# Danio rerio nagk – N-acetyl-D-glucosamine kinase

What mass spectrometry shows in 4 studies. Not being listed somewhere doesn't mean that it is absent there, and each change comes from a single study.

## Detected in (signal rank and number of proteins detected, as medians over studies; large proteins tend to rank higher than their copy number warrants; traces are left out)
  PAC2 cells | no. 2300 of 6400 (1 study)
  embryo | no. 1800 of 3800 (1 study)
  larval trunk | no. 3300 of 6800 (1 study)
  sperm | no. 3200 of 4700 (1 study)